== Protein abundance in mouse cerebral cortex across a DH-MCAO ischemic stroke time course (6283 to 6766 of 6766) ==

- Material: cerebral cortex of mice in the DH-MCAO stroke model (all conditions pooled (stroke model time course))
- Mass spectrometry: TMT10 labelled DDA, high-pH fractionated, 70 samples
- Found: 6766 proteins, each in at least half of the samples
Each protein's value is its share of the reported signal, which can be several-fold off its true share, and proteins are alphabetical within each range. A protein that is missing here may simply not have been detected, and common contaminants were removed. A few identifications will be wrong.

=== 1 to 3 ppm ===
Gene,Protein
Acvr1b,Activin receptor type-1B
Adcy8,Adenylate cyclase type 8
Adgrb2,Adhesion G protein-coupled receptor B2
Afap1,Actin filament-associated protein 1
Aldh3b1,Aldehyde dehydrogenase family 3 member B1
Alox5ap,Arachidonate 5-lipoxygenase-activating protein
Anapc16,Anaphase-promoting complex subunit 16
Ang,Angiogenin
Apaf1,Apoptotic protease-activating factor 1
Arl5a/Arl5b,ADP-ribosylation factor-like protein 5A
Ascc2,Activating signal cointegrator 1 complex subunit 2
Bloc1s4,Biogenesis of lysosome-related organelles complex 1 subunit 4
Bmp2k,BMP-2-inducible protein kinase
Brd8,Bromodomain-containing protein 8
C5ar1,C5a anaphylatoxin chemotactic receptor 1
Camta1,Calmodulin-binding transcription activator 1
Ccnh,Cyclin-H
Cebpzos,Protein CEBPZOS
Cep97,Centrosomal protein of 97 kDa
Clip4,CAP-Gly domain-containing linker protein 4
Clmp,CXADR-like membrane protein
Clock,Circadian locomoter output cycles protein kaput
Clstn2,Calsyntenin-2
Crcp,DNA-directed RNA polymerase III subunit RPC9
Cwc22,Pre-mRNA-splicing factor CWC22 homolog
Ddx25,ATP-dependent RNA helicase DDX25
Dnaaf9,Dynein axonemal assembly factor 9
Dop1a,Protein DOP1A
Dph5,Diphthine methyl ester synthase
Dusp12,Dual specificity protein phosphatase 12
Dusp19,Dual specificity protein phosphatase 19
Dusp22,Dual specificity protein phosphatase 22
Enc1,Ectoderm-neural cortex protein 1
Enpep,Glutamyl aminopeptidase
Entrep2,Protein ENTREP2
Ess2,Splicing factor ESS-2 homolog
Fam110b,Protein FAM110B
Fam20b,Glycosaminoglycan xylosylkinase
Fbln5,Fibulin-5
Fgfr3,Fibroblast growth factor receptor 3
Fhod1,FH1/FH2 domain-containing protein 1
Flrt1,Leucine-rich repeat transmembrane protein FLRT1
Fstl1,Follistatin-related protein 1
Fv1,Friend virus susceptibility protein 1
Galnt17,Polypeptide N-acetylgalactosaminyltransferase 17
Garem1,GRB2-associated and regulator of MAPK protein
Gemin6,Gem-associated protein 6
Gfm2,"Ribosome-releasing factor 2, mitochondrial"
Gipc3,PDZ domain-containing protein GIPC3
Golga7,Golgin subfamily A member 7
Golm2,Protein GOLM2
Gpr162,Probable G-protein coupled receptor 162
Grb10,Growth factor receptor-bound protein 10
Grik5,"Glutamate receptor ionotropic, kainate 5"
Grm4,Metabotropic glutamate receptor 4
Gtf2h2,General transcription factor IIH subunit 2
Hhatl,Protein-cysteine N-palmitoyltransferase HHAT-like protein
Higd1a,"HIG1 domain family member 1A, mitochondrial"
Idua,Alpha-L-iduronidase
Ifit2,Interferon-induced protein with tetratricopeptide repeats 2
Ifnar2,Interferon alpha/beta receptor 2
Ift57,Intraflagellar transport protein 57 homolog
Ints11,Integrator complex subunit 11
Itih5,Inter-alpha-trypsin inhibitor heavy chain H5
Jak1,Tyrosine-protein kinase JAK1
Jmjd1c,Probable JmjC domain-containing histone demethylation protein 2C
Kat8,Histone acetyltransferase KAT8
Kcnj11,ATP-sensitive inward rectifier potassium channel 11
Kcnj4,Inward rectifier potassium channel 4
Kctd13,BTB/POZ domain-containing adapter for CUL3-mediated RhoA degradation protein 1
Keap1,Kelch-like ECH-associated protein 1
Kif1c,Kinesin-like protein KIF1C
Klhl26,Kelch-like protein 26
Klk1b22,Kallikrein 1-related peptidase b22
Lancl3,LanC-like protein 3
Lig3,DNA ligase 3
Lrch1,Leucine-rich repeat and calponin homology domain-containing protein 1
Lrrc8d,Volume-regulated anion channel subunit LRRC8D
Luzp2,Leucine zipper protein 2
Man1a1,"Mannosyl-oligosaccharide 1,2-alpha-mannosidase IA"
Man1a2,"Mannosyl-oligosaccharide 1,2-alpha-mannosidase IB"
Map3k20,Mitogen-activated protein kinase kinase kinase 20
Mapk8ip1,C-Jun-amino-terminal kinase-interacting protein 1
Mapkap1,Target of rapamycin complex 2 subunit MAPKAP1
Mboat2,Membrane-bound glycerophospholipid O-acyltransferase 2
Mcm3,DNA replication licensing factor MCM3
Mcrip2,MAPK regulated corepressor interacting protein 2
Mettl2,tRNA N(3)-cytidine methyltransferase METTL2
Mfsd1,Lysosomal dipeptide transporter MFSD1
Miga2,Mitoguardin 2
Mpeg1,Macrophage-expressed gene 1 protein
Mpped1,Metallophosphoesterase domain-containing protein 1
Mrps14,Small ribosomal subunit protein uS14m
Mtrfr,Mitochondrial translation release factor in rescue
Mttp,Microsomal triglyceride transfer protein large subunit
Mup4,Major urinary protein 4
Mzt1,Mitotic-spindle organizing protein 1
Nat8f2/Nat8f1/Nat8/…,N-acetyltransferase family 8 member 2
Nsg2,Neuronal vesicle trafficking-associated protein 2
Otud5,OTU domain-containing protein 5
Pdlim3,PDZ and LIM domain protein 3
Pglyrp2,N-acetylmuramoyl-L-alanine amidase
Phf14,PHD finger protein 14
Phykpl,5-phosphohydroxy-L-lysine phospho-lyase
Plxdc1,Plexin domain-containing protein 1
Polr2k,"DNA-directed RNA polymerases I, II, and III subunit RPABC4"
Polr3e,DNA-directed RNA polymerase III subunit RPC5
Ppp4r1,Serine/threonine-protein phosphatase 4 regulatory subunit 1
Proz,Vitamin K-dependent protein Z
Prpf18,Pre-mRNA-splicing factor 18
Psen2,Presenilin-2
Ptx3,Pentraxin-related protein PTX3
Qprt,Nicotinate-nucleotide pyrophosphorylase [carboxylating]
R3hcc1l,Coiled-coil domain-containing protein R3HCC1L
Rere,Arginine-glutamic acid dipeptide repeats protein
Rgs19,Regulator of G-protein signaling 19
Rnf41,E3 ubiquitin-protein ligase NRDP1
Rpp25l,Ribonuclease P protein subunit p25-like protein
Rps6ka4,Ribosomal protein S6 kinase alpha-4
Rrp12,RRP12-like protein
Rxrb,Retinoic acid receptor RXR-beta
Samd4b,Protein Smaug homolog 2
Scgb2b20,Secretoglobin family 2B member 20
Selenos,Selenoprotein S
Sh2b2,SH2B adapter protein 2
Sh2d3c,SH2 domain-containing protein 3C
Sik2,Serine/threonine-protein kinase SIK2
Sil1,Nucleotide exchange factor SIL1
Sipa1l2,Signal-induced proliferation-associated 1-like protein 2
Slain1,SLAIN motif-containing protein 1
Slc18a2,Synaptic vesicular amine transporter
Slc24a3,Sodium/potassium/calcium exchanger 3
Slc25a36,Solute carrier family 25 member 36
Slc43a2,Large neutral amino acids transporter small subunit 4
Smc4,Structural maintenance of chromosomes protein 4
Smoc1,SPARC-related modular calcium-binding protein 1
Smyd3,Histone-lysine N-methyltransferase SMYD3
Snupn,Snurportin-1
Sox2,Transcription factor SOX-2
Spred3,"Sprouty-related, EVH1 domain-containing protein 3"
Ssh1,Protein phosphatase Slingshot homolog 1
Stat2,Signal transducer and activator of transcription 2
Stat6,Signal transducer and transcription activator 6
Sts,Steryl-sulfatase
Stx5,Syntaxin-5
Stxbp2,Syntaxin-binding protein 2
Syf2,Pre-mRNA-splicing factor SYF2
Taf1,Transcription initiation factor TFIID subunit 1
Taf11,Transcription initiation factor TFIID subunit 11
Tapbp,Tapasin
Tbc1d1,TBC1 domain family member 1
Timm17a,Mitochondrial import inner membrane translocase subunit Tim17-A
Tmem120a,Transmembrane protein 120A
Tubg2,Tubulin gamma-2 chain
Ubald1,UBA-like domain-containing protein 1
Ube3b,Ubiquitin-protein ligase E3B
Uhrf2,E3 ubiquitin-protein ligase UHRF2
Usp12,Ubiquitin carboxyl-terminal hydrolase 12
Wdr83,WD repeat domain-containing protein 83
Wnk3,Serine/threonine-protein kinase WNK3
Xiap,E3 ubiquitin-protein ligase XIAP
Zbtb18,Zinc finger and BTB domain-containing protein 18

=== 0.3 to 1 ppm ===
Symbol,Name
Abca7,ATP-binding cassette sub-family A member 7
Abhd17c,Alpha/beta hydrolase domain-containing protein 17C
Acot6/Acot4,Acyl-coenzyme A thioesterase 6
Adam9,Disintegrin and metalloproteinase domain-containing protein 9
Adat3,Probable inactive tRNA-specific adenosine deaminase-like protein 3
Adcy3,Adenylate cyclase type 3
Adh1,Alcohol dehydrogenase 1
Aff4,AF4/FMR2 family member 4
Ahdc1,Transcription factor Gibbin
Alg11,"GDP-Man:Man(3)GlcNAc(2)-PP-Dol alpha-1,2-mannosyltransferase"
Ambra1,Activating molecule in BECN1-regulated autophagy protein 1
Amfr,E3 ubiquitin-protein ligase AMFR
Ankrd39,Ankyrin repeat domain-containing protein 39
Ankzf1,tRNA endonuclease ANKZF1
Apobr,Apolipoprotein B receptor
Appbp2,Amyloid protein-binding protein 2
Arhgap6,Rho GTPase-activating protein 6
Arsk,Arylsulfatase K
Asb13,Ankyrin repeat and SOCS box protein 13
Asf1a/Asf1b,Histone chaperone ASF1A
Asic1,Acid-sensing ion channel 1
Bcl9l,B-cell CLL/lymphoma 9-like protein
Bex2,Protein BEX2
Bicral,BRD4-interacting chromatin-remodeling complex-associated protein-like
Blnk,B-cell linker protein
Brd9,Bromodomain-containing protein 9
Btbd10,BTB/POZ domain-containing protein 10
Btk,Tyrosine-protein kinase BTK
Camp,Cathelicidin antimicrobial peptide
Cand2,Cullin-associated NEDD8-dissociated protein 2
Casp9,Caspase-9
Casq2,Calsequestrin-2
Castor1,Cytosolic arginine sensor for mTORC1 subunit 1
Cbll1,E3 ubiquitin-protein ligase Hakai
Ccdc117,Coiled-coil domain-containing protein 117
Ccdc90b,"Coiled-coil domain-containing protein 90B, mitochondrial"
Cd38,ADP-ribosyl cyclase/cyclic ADP-ribose hydrolase 1
Cdc123,Translation initiation factor eIF2 assembly protein
Cerk,Ceramide kinase
Cfap410,Cilia- and flagella-associated protein 410
Chka,Choline kinase alpha
Clasrp,CLK4-associating serine/arginine rich protein
Clec3b,Tetranectin
Cln5,Bis(monoacylglycero)phosphate synthase CLN5
Clp1,Polyribonucleotide 5'-hydroxyl-kinase Clp1
Cnot11,CCR4-NOT transcription complex subunit 11
Cog4,Conserved oligomeric Golgi complex subunit 4
Col4a1,Collagen alpha-1(IV) chain
Crp,C-reactive protein
Crtc3,CREB-regulated transcription coactivator 3
Cry2,Cryptochrome-2
Cryba4,Beta-crystallin A4
Csmd3,CUB and sushi domain-containing protein 3
Cul9,Cullin-9
Cybc1,Cytochrome b-245 chaperone 1
Dalrd3,DALR anticodon-binding domain-containing protein 3
Dapk1,Death-associated protein kinase 1
Daxx,Death domain-associated protein 6
Dchs1,Protocadherin-16
Dnajc15,DnaJ homolog subfamily C member 15
Dock11,Dedicator of cytokinesis protein 11
Dock8,Dedicator of cytokinesis protein 8
Dok6,Docking protein 6
Dpm3,Dolichol-phosphate mannosyltransferase subunit 3
Ear2,Eosinophil cationic protein 2
Ecd,Protein ecdysoneless homolog
Ece1,Endothelin-converting enzyme 1
Eeig2,EEIG family member 2
Eml6,Echinoderm microtubule-associated protein-like 6
Ephb6,Ephrin type-B receptor 6
Erbb4,Receptor tyrosine-protein kinase erbB-4
Ercc1,DNA excision repair protein ERCC-1
Ercc8,DNA excision repair protein ERCC-8
Erf,ETS domain-containing transcription factor ERF
Ergic2,Endoplasmic reticulum-Golgi intermediate compartment protein 2
Ero1b,ERO1-like protein beta
Esf1,ESF1 homolog
Fam114a1,Protein Noxp20
Fbh1,F-box DNA helicase 1
Fcho1,F-BAR domain only protein 1
Fchsd2,F-BAR and double SH3 domains protein 2
Fiz1,Flt3-interacting zinc finger protein 1
Flcn,Folliculin
Foxo3,Forkhead box protein O3
Gan,Gigaxonin
Gas6,Growth arrest-specific protein 6
Gfod2,Glucose-fructose oxidoreductase domain-containing protein 2
Gjc2,Gap junction gamma-2 protein
Gnpat,Dihydroxyacetone phosphate acyltransferase
Golim4,Golgi integral membrane protein 4
Gpat4,Glycerol-3-phosphate acyltransferase 4
Gpr107,Protein GPR107
Gtpbp3,"5-taurinomethyluridine-[tRNA] synthase subunit GTPB3, mitochondrial"
Heatr3,HEAT repeat-containing protein 3
Hexd,Hexosaminidase D
Hexim2,Protein HEXIM2
Hgfac,Hepatocyte growth factor activator serine protease
Hmbox1,Homeobox-containing protein 1
Hsd17b7,3-keto-steroid reductase/17-beta-hydroxysteroid dehydrogenase 7
Hsf1,Heat shock factor protein 1
Hspb6,Heat shock protein beta-6
Il1rapl1,Interleukin-1 receptor accessory protein-like 1
Il34,Interleukin-34
Inip,SOSS complex subunit C
Inpp5e,Phosphatidylinositol polyphosphate 5-phosphatase type IV
Ints14,Integrator complex subunit 14
Ints5,Integrator complex subunit 5
Ipo13,Importin-13
Islr,Immunoglobulin superfamily containing leucine-rich repeat protein
Itga5,Integrin alpha-5
Itgb1bp1,Integrin beta-1-binding protein 1
Itgb3,Integrin beta-3
Josd2,Josephin-2
Kat5,Histone acetyltransferase KAT5
Kcnh7,Voltage-gated inwardly rectifying potassium channel KCNH7
Kcnip2,A-type potassium channel modulatory protein KCNIP2
Kctd5,BTB/POZ domain-containing protein KCTD5
Khnyn,Protein KHNYN
Kiaa0319,Dyslexia-associated protein KIAA0319 homolog
Klf13,Krueppel-like factor 13
Klhdc10,Kelch domain-containing protein 10
Klhl29,Kelch-like protein 29
Klhl42,Kelch-like protein 42
Kmt2d,Histone-lysine N-methyltransferase 2D
Kpna2,Importin subunit alpha-1
Lacc1,Purine nucleoside phosphorylase LACC1
Ldlr,Low-density lipoprotein receptor
Lipt1,"Lipoyl amidotransferase LIPT1, mitochondrial"
Lmf1,Lipase maturation factor 1
Lmf2,Lipase maturation factor 2
Lrfn4,Leucine-rich repeat and fibronectin type-III domain-containing protein 4
Lrmda,Leucine-rich melanocyte differentiation-associated protein
Lrp11,Low-density lipoprotein receptor-related protein 11
Lrrc58,Leucine-rich repeat-containing protein 58
Lrrk2,Leucine-rich repeat serine/threonine-protein kinase 2
Lss,Lanosterol synthase
Map3k12,Mitogen-activated protein kinase kinase kinase 12
Map3k13,Mitogen-activated protein kinase kinase kinase 13
Mapk4,Mitogen-activated protein kinase 4
Mapk8ip2,C-Jun-amino-terminal kinase-interacting protein 2
Mcl1,Induced myeloid leukemia cell differentiation protein Mcl-1 homolog
Mcm7,DNA replication licensing factor MCM7
Med10,Mediator of RNA polymerase II transcription subunit 10
Med16,Mediator of RNA polymerase II transcription subunit 16
Med17,Mediator of RNA polymerase II transcription subunit 17
Mettl17,"Ribosome assembly protein METTL17, mitochondrial"
Mfhas1,Malignant fibrous histiocytoma-amplified sequence 1 homolog
Mga,MAX gene-associated protein
Miga1,Mitoguardin 1
Morc2a,ATPase MORC2A
Mpv17,Mitochondrial inner membrane protein Mpv17
Mthfsd,Methenyltetrahydrofolate synthase domain-containing protein
Mtrf1,"Peptide chain release factor 1, mitochondrial"
Myh7b,Myosin-7B
Myrip,Rab effector MyRIP
Myt1l,Myelin transcription factor 1-like protein
Nat10,RNA cytidine acetyltransferase
Nbr1,Next to BRCA1 gene 1 protein
Ndor1,NADPH-dependent diflavin oxidoreductase 1
Ndufaf6,"NADH dehydrogenase (ubiquinone) complex I, assembly factor 6"
Nfkb2,Nuclear factor NF-kappa-B p100 subunit
Niban1,Protein Niban 1
Nid2,Nidogen-2
Nmnat1,Nicotinamide/nicotinic acid mononucleotide adenylyltransferase 1
Nol4,Nucleolar protein 4
Notch1,Neurogenic locus notch homolog protein 1
Nprl2,GATOR1 complex protein NPRL2
Nrip3,Nuclear receptor-interacting protein 3
Ogn,Mimecan
Pagr1a,PAXIP1-associated glutamate-rich protein 1A
Pard6b,Partitioning defective 6 homolog beta
Pawr,PRKC apoptosis WT1 regulator protein
Pbrm1,Protein polybromo-1
Pcdh19,Protocadherin-19
Pdgfrb,Platelet-derived growth factor receptor beta
Phc2,Polyhomeotic-like protein 2
Phf1,PHD finger protein 1
Phkg2,"Phosphorylase b kinase gamma catalytic chain, liver/testis isoform"
Pianp,PILR alpha-associated neural protein
Pnpla6,Patatin-like phospholipase domain-containing protein 6
Poglut2,Protein O-glucosyltransferase 2
Pole3,DNA polymerase epsilon subunit 3
Polr3b,DNA-directed RNA polymerase III subunit RPC2
Polr3c,DNA-directed RNA polymerase III subunit RPC3
Pomgnt2,"Protein O-linked-mannose beta-1,4-N-acetylglucosaminyltransferase 2"
Ppdpf,Pancreatic progenitor cell differentiation and proliferation factor
Pphln1,Periphilin-1
Ppp1r16b,Protein phosphatase 1 regulatory inhibitor subunit 16B
Prickle1,Prickle-like protein 1
Prmt2,Protein arginine N-methyltransferase 2
Prr7,Proline-rich protein 7
Psmg4,Proteasome assembly chaperone 4
Ptpn18,Tyrosine-protein phosphatase non-receptor type 18
Pus10,tRNA pseudouridine synthase Pus10
Pwwp3a,PWWP domain-containing DNA repair factor 3A
Q8C5K5,Uncharacterized protein CXorf38 homolog
Q8R092,Protein C1orf43 homolog
Q8VCE4,Uncharacterized protein C9orf40 homolog
Qpct,Glutaminyl-peptide cyclotransferase
Rabl2,Rab-like protein 2A
Rbm7,RNA-binding protein 7
Rcc1l,RCC1-like G exchanging factor-like protein
Repin1,DNA-binding protein REPIN1
Ripk1,Receptor-interacting serine/threonine-protein kinase 1
Rit1,GTP-binding protein Rit1
Rnf187,E3 ubiquitin-protein ligase RNF187
Rragd,Ras-related GTP-binding protein D
Rrp9,U3 small nucleolar RNA-interacting protein 2
Rspry1,RING finger and SPRY domain-containing protein 1
Sdhaf1,"Succinate dehydrogenase assembly factor 1, mitochondrial"
Selenot,Thioredoxin reductase-like selenoprotein T
Sema6b,Semaphorin-6B
Sesn3,Sestrin-3
Setd2,Histone-lysine N-methyltransferase SETD2
Siah1a/Siah1b,E3 ubiquitin-protein ligase SIAH1A
Slc15a2,Solute carrier family 15 member 2
Slc33a1,Acetyl-coenzyme A transporter 1
Slc38a1,Sodium-coupled neutral amino acid symporter 1
Slit3,Slit homolog 3 protein
Slitrk4,SLIT and NTRK-like protein 4
Smg5,Nonsense-mediated mRNA decay factor SMG5
Smg7,Nonsense-mediated mRNA decay factor SMG7
Smox,Spermine oxidase
Smpd2,Sphingomyelin phosphodiesterase 2
Snx19,Sorting nexin-19
Sowahb,Ankyrin repeat domain-containing protein SOWAHB
Sowahc,Ankyrin repeat domain-containing protein SOWAHC
Sp3,Transcription factor Sp3
Spns1,Protein spinster homolog 1
Srf,Serum response factor
St8sia3,"Alpha-N-acetylneuraminate alpha-2,8-sialyltransferase ST8SIA3"
Ston2,Stonin-2
Stox2,Storkhead-box protein 2
Stx18,Syntaxin-18
Sun1,SUN domain-containing protein 1
Syvn1,E3 ubiquitin-protein ligase synoviolin
Szt2,KICSTOR complex protein SZT2
Tab3,TGF-beta-activated kinase 1 and MAP3K7-binding protein 3
Taf5,Transcription initiation factor TFIID subunit 5
Taf8,Transcription initiation factor TFIID subunit 8
Tamalin,General receptor for phosphoinositides 1-associated scaffold protein
Tenm3,Teneurin-3
Tex10,Testis-expressed protein 10
Thra,Thyroid hormone receptor alpha
Timp1,Metalloproteinase inhibitor 1
Tinagl1,Tubulointerstitial nephritis antigen-like
Tmem63c,Osmosensitive cation channel TMEM63C
Tnfaip3,Tumor necrosis factor alpha-induced protein 3
Tnks/Tnks2,Poly [ADP-ribose] polymerase tankyrase-1
Tnrc6c,Trinucleotide repeat-containing gene 6C protein
Traf7,E3 ubiquitin-protein ligase TRAF7
Trim47,E3 ubiquitin-protein ligase TRIM47
Triobp,TRIO and F-actin-binding protein
Trmt11,tRNA (guanine(10)-N(2))-methyltransferase TRMT11
Trmt2a,tRNA (uracil-5-)-methyltransferase homolog A
Ttbk2,Tau-tubulin kinase 2
Ttc14,Tetratricopeptide repeat protein 14
Txnl4b,Thioredoxin-like protein 4B
Ube2w,Ubiquitin-conjugating enzyme E2 W
Unc5a,Netrin receptor UNC5A
Usp20,Ubiquitin carboxyl-terminal hydrolase 20
Usp33,Ubiquitin carboxyl-terminal hydrolase 33
Utp25,U3 small nucleolar RNA-associated protein 25 homolog
Vgll4,Transcription cofactor vestigial-like protein 4
Virma,Protein virilizer homolog
Vmac,Vimentin-type intermediate filament-associated coiled-coil protein
Vstm2b,V-set and transmembrane domain-containing protein 2B
Vwa1,von Willebrand factor A domain-containing protein 1
Wdr19,WD repeat-containing protein 19
Wwc1,Protein KIBRA
Yaf2,YY1-associated factor 2
Zbp1,Z-DNA-binding protein 1
Zc4h2,Zinc finger C4H2 domain-containing protein
Zcchc24,Zinc finger CCHC domain-containing protein 24
Zdbf2,DBF4-type zinc finger-containing protein 2 homolog
Zdhhc2,Palmitoyltransferase ZDHHC2
Zhx1,Zinc fingers and homeoboxes protein 1
Znf22,Zinc finger protein 22
Znf235,Zinc finger protein 235
Znf512,Zinc finger protein 512
Znf668,Zinc finger protein 668

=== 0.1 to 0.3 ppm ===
Symbol,Protein
Adcy6,Adenylate cyclase type 6
Alas1,"5-aminolevulinate synthase, non-specific, mitochondrial"
Bdnf,Neurotrophic factor BDNF precursor form
Bok,Bcl-2-related ovarian killer protein
Clk3,Dual specificity protein kinase CLK3
Cog8,Conserved oligomeric Golgi complex subunit 8
Crh,Corticoliberin
Def8,Differentially expressed in FDCP 8
Dicer1,Endoribonuclease Dicer
Ehbp1l1,EH domain-binding protein 1-like protein 1
Eral1,"GTPase Era, mitochondrial"
Fibcd1,Fibrinogen C domain-containing protein 1
Hcn3,Potassium/sodium hyperpolarization-activated cyclic nucleotide-gated channel 3
Ikzf1,DNA-binding protein Ikaros
Ints7,Integrator complex subunit 7
Kcnc4,Voltage-gated potassium channel KCNC4
Kcnj2/Kcnj14,Inward rectifier potassium channel 2
Lrp12,Low-density lipoprotein receptor-related protein 12
Man2a1,Alpha-mannosidase 2
Mdm4,Protein Mdm4
Mitf,Microphthalmia-associated transcription factor
Mllt3,Protein AF-9
Nlk,Serine/threonine-protein kinase NLK
Nsmce3,Non-structural maintenance of chromosomes element 3 homolog
Ppp4r3b,Serine/threonine-protein phosphatase 4 regulatory subunit 3B
Prr18,Proline-rich protein 18
Rnf185,E3 ubiquitin-protein ligase RNF185
Rusf1,RUS family member 1
Smurf2,E3 ubiquitin-protein ligase SMURF2
Snx25,Sorting nexin-25
Stk16,Serine/threonine-protein kinase 16
Taf5l,TAF5-like RNA polymerase II p300/CBP-associated factor-associated factor 65 kDa subunit 5L
Tspyl1,Testis-specific Y-encoded-like protein 1
Znf280d,Zinc finger protein 280D
Znf316,Zinc finger protein 316
Znf346,Zinc finger protein 346
Znf414,Zinc finger protein 414
Znf703,Zinc finger protein 703
Znf768,Zinc finger protein 768
Zscan26,Zinc finger and SCAN domain-containing protein 26

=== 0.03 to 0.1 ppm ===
Gene,Name
Mapk12,Mitogen-activated protein kinase 12